**Proteins co-purifying with the MCP-HSF1-BEL1 CRISPR activator versus unfused MCP in human HEK293T cells**

This bait fuses the MS2 coat protein (MCP) to the activation domains of human HSF1 and of BEL1, the transactivator of foamy retroviruses. MCP recruits such activators to guide RNAs carrying MS2 hairpins within a dead-Cas9 complex. The FLAG-tagged fusion was purified from HEK293T cells expressing dCas9 and a CXCR4-targeting guide and compared with FLAG-tagged MCP alone.

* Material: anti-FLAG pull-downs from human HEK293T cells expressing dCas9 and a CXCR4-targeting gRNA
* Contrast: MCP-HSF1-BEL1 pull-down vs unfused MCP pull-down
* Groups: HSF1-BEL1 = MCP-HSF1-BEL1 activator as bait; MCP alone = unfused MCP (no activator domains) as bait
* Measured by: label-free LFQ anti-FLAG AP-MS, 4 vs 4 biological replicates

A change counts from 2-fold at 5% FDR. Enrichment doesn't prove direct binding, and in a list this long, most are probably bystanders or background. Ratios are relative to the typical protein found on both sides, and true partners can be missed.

Of 530 proteins tested, 162 were enriched.

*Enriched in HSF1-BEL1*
* HSPA4L — 110-fold, 4/4 agree
* MYH9 — 61-fold, 4/4 agree
* COPA — 34-fold, 4/4 agree
* HSPH1 — 34-fold, 4/4 agree
* SND1 — 29-fold, 4/4 agree
* DYNC1H1 — 27-fold, 4/4 agree
* LRPPRC — 21-fold, 4/4 agree
* DNAJA2 — 18-fold, 4/4 agree
* SMC3 — 15-fold, 4/4 agree
* HSPA1B/HSPA1A — 14-fold, 4/4 agree
* SMC1A — 14-fold, 4/4 agree
* VDAC2 — 13-fold, 4/4 agree
* HSPA8 — 13-fold, 4/4 agree
* MAGED2 — 13-fold, 4/4 agree
* SMARCA5 — 12-fold, 4/4 agree
* CHD4 — 11-fold, 4/4 agree
* EPB41L2 — 11-fold, 4/4 agree
* DNAJA1 — 10-fold, 4/4 agree
* FLNB — 10-fold, 4/4 agree
* TUBA1C — 9.9-fold, 4/4 agree
* CLTC — 8.8-fold, 4/4 agree
* COPB2 — 8.8-fold, 4/4 agree
* RPN1 — 8.4-fold, 4/4 agree
* IMMT — 8.3-fold, 4/4 agree
* SUPT16H — 8.3-fold, 4/4 agree
* HSPA9 — 8-fold, 4/4 agree
* TUBB2B — 7.1-fold, 4/4 agree
* SLC25A5 — 7-fold, 4/4 agree
* TMPO — 6.8-fold, 4/4 agree
* TUBB6 — 6.5-fold, 4/4 agree
* EIF3B — 6.5-fold, 4/4 agree
* HSPA5 — 6.2-fold, 4/4 agree
* PHB2 — 6.1-fold, 4/4 agree
* SSBP1 — 5.6-fold, 4/4 agree
* ATP5F1A — 5.3-fold, 4/4 agree
* SLC25A6 — 5.1-fold, 4/4 agree
* TUBA1B — 5.1-fold, 4/4 agree
* FASN — 5.1-fold, 4/4 agree
* TUBB4B — 5-fold, 4/4 agree
* HADHB — 5-fold, 4/4 agree
* FOCAD — 4.8-fold, 4/4 agree
* TIMM50 — 4.8-fold, 4/4 agree
* TRIM28 — 4.8-fold, 4/4 agree
* IARS1 — 4.7-fold, 4/4 agree
* NUP210 — 4.7-fold, 4/4 agree
* LARS1 — 4.7-fold, 4/4 agree
* TUBB8 — 4.6-fold, 4/4 agree
* CCAR1 — 4.6-fold, 4/4 agree
* MTA2 — 4.5-fold, 4/4 agree
* AIFM1 — 4.5-fold, 4/4 agree
* RUVBL2 — 4.4-fold, 4/4 agree
* ATAD3B — 4.4-fold, 4/4 agree
* HADHA — 4.4-fold, 4/4 agree
* TUBB — 4.4-fold, 4/4 agree
* MCM5 — 4.3-fold, 4/4 agree
* RUVBL1 — 4.2-fold, 4/4 agree
* MTA1 — 4.2-fold, 4/4 agree
* ACP1 — 3.9-fold, 4/4 agree
* SSR4 — 3.9-fold, 4/4 agree
* GTF2I — 3.9-fold, 4/4 agree
* TIMM13 — 3.8-fold, 4/4 agree
* KLC1 — 3.8-fold, 4/4 agree
* NME2/NME2P1 — 3.5-fold, 4/4 agree
* PGRMC1 — 3.4-fold, 4/4 agree
* SF3B6 — 3.2-fold, 4/4 agree
* BSG — 3.2-fold, 4/4 agree
* HAX1 — 3.2-fold, 4/4 agree
* NUDC — 3.2-fold, 4/4 agree
* MYL12A/MYL12B/MYL9 — 3.1-fold, 4/4 agree
* SSR1 — 2.8-fold, 4/4 agree
* MYL6 — 2.8-fold, 4/4 agree
* AVEN — 2.7-fold, 4/4 agree
* PBDC1 — 2.6-fold, 4/4 agree
* PSMD1 — 2.6-fold, 4/4 agree
* SUGP2 — 2.5-fold, 4/4 agree
* EIF3C/EIF3CL — 2.5-fold, 4/4 agree
* HSP90AB1 — 2.5-fold, 4/4 agree
* PSMC2 — 2.5-fold, 4/4 agree
* EEF1A1/EEF1A1P5/EEF1A2 — 2.5-fold, 4/4 agree
* SNRPF — 2.4-fold, 4/4 agree
* PSMD3 — 2.4-fold, 4/4 agree
* ATP5F1B — 2.4-fold, 4/4 agree
* ATP5F1C — 2.4-fold, 4/4 agree
* ATP5PO — 2.4-fold, 4/4 agree
* PRPF6 — 2.4-fold, 4/4 agree
* EIF3I — 2.3-fold, 4/4 agree
* RFC3 — 2.3-fold, 4/4 agree
* PCBP2/PCBP3 — 2.3-fold, 4/4 agree
* PHGDH — 2.3-fold, 4/4 agree
* PPIA — 2.3-fold, 4/4 agree
* YWHAB — 2.2-fold, 4/4 agree
* PCNA — 2.2-fold, 4/4 agree
* TAF4 — 2.1-fold, 4/4 agree
* YWHAG — 2.1-fold, 4/4 agree
* HSP90AA1 — 2.1-fold, 4/4 agree
* HSD17B4 — 2.1-fold, 4/4 agree
* LMNB1 — 2-fold, 4/4 agree
* PRPS1/PRPS2 — 2-fold, 4/4 agree
* CACYBP — 2-fold, 4/4 agree

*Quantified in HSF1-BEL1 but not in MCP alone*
* TRRAP — 4/4 replicates
* DECR1 — 4/4 replicates
* ACAD11 — 4/4 replicates
* SLC25A13 — 4/4 replicates
* CPVL — 4/4 replicates
* STUB1 — 4/4 replicates
* PDCD11 — 4/4 replicates
* COA7 — 4/4 replicates
* RCN2 — 4/4 replicates
* HSPBP1 — 4/4 replicates
* ALDH3A2 — 4/4 replicates
* ATP1A1 — 4/4 replicates
* ESYT2 — 4/4 replicates
* HCFC1 — 4/4 replicates
* PRKAG1 — 4/4 replicates
* POLDIP2 — 4/4 replicates
* CAD — 4/4 replicates
* FAF2 — 4/4 replicates
* SLC25A3 — 4/4 replicates
* SLC25A22/SLC25A18 — 4/4 replicates
* PRKAA1 — 4/4 replicates
* IRS4 — 4/4 replicates
* SLC25A11 — 4/4 replicates
* PFKM — 4/4 replicates
* CKAP5 — 4/4 replicates
* TOP2B — 4/4 replicates
* TUBB4A — 4/4 replicates
* FLII — 4/4 replicates
* GLUD1/GLUD2 — 4/4 replicates
* CDC73 — 4/4 replicates
* NDUFA4 — 4/4 replicates
* DNAJA3 — 4/4 replicates
* ERGIC1 — 4/4 replicates
* YTHDF2 — 4/4 replicates
* MARS1 — 4/4 replicates
* SRPRA — 4/4 replicates
* SLC25A1 — 4/4 replicates
* ERLIN2 — 4/4 replicates
* IQGAP1 — 4/4 replicates
* GFPT1 — 4/4 replicates
* VDAC3 — 4/4 replicates
* SUPT5H — 4/4 replicates
* VAPB — 4/4 replicates
* ATP2A2 — 4/4 replicates
* AP3B1 — 4/4 replicates
* CNP — 4/4 replicates
* RPN2 — 4/4 replicates
* DDOST — 4/4 replicates
* SUPT20H — 4/4 replicates
* RAB13 — 4/4 replicates
* PGAM5 — 4/4 replicates
* FAF1 — 4/4 replicates
* EIF3G — 4/4 replicates
* EDC3 — 4/4 replicates
* SPTLC1 — 4/4 replicates
* MYO6 — 4/4 replicates
* ACLY — 4/4 replicates
* VAPA — 4/4 replicates
* TBL2 — 4/4 replicates
* AP1M1 — 4/4 replicates
* SMC2 — 4/4 replicates
* KRT18 — 4/4 replicates
* IQGAP2 — 4/4 replicates

Molecular chaperones stand out: HSPA4L, HSPH1, HSPA8, HSPA1A/B, HSPA9 and DNAJA1/2 were enriched, and the co-chaperones STUB1 (CHIP) and HSPBP1 were detected only with the activator. This pattern often marks a fusion protein engaged by protein-quality-control machinery. TRRAP was also detected only with this bait.